**Hordeum vulgare M0XLU3 (Tryptophan synthase)**

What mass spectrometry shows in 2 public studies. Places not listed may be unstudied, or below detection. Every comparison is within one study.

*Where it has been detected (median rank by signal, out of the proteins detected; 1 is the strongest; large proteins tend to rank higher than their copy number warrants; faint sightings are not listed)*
* shoot — rank 210 of 1800 (1 study)
* root — rank 650 of 1900 (1 study)
* root tip — rank 2000 of 3900 (1 study)

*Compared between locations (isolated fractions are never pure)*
* shoot vs root, untreated [Hordeum vulgare]: 4.5× higher (n=3)